Sh3beta, SH3 domain-binding glutamic acid-rich protein homolog, Drosophila melanogaster

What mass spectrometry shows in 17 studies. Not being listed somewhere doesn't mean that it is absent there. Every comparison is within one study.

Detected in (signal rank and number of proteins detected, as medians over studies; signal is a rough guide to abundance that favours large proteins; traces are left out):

S2 cells (Drosophila melanogaster with Cricket paralysis virus): #210 of 1400 (1 study)
S2 cells: #240 of 1400 (1 study)
testis: #560 of 5700 (1 study)
head: #700 of 5300 (3 studies, 620 to 1400)
S2R+ cells: #660 of 4200 (1 study)
whole body: #690 of 3100 (3 studies, 460 to 830)
larva: #1100 of 5100 (2 studies, 1000 to 1100)
midgut: #770 of 2400 (1 study)
flight muscle: #780 of 2200 (1 study)
embryo: #700 of 1600 (1 study)
prepupa: #1700 of 6900 (1 study)
preblastoderm embryo extract: #1200 of 2500 (1 study)
female reproductive tract: #1100 of 1700 (1 study)

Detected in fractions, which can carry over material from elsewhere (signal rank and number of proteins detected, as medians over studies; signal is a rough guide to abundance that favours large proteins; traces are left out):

L2-4 cells, cytoplasm: #260 of 3300 (1 study)
L2-4 cells, membranes: #460 of 3900 (1 study)
L2-4 cells, soluble nuclear extract: #770 of 3800 (1 study)
L2-4 cells, chromatin: #1000 of 3400 (1 study)

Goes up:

indirect flight muscles of adult Drosophila melanogaster | salm knockdown vs wild type | 2× (n=2)
midguts of w1118 Drosophila melanogaster animals | 0 h RPF vs -4 h RPF | 1.6× (n=4)

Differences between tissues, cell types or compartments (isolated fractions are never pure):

Drosophila melanogaster | jump muscle vs flight muscle | 3.2× higher (n=2)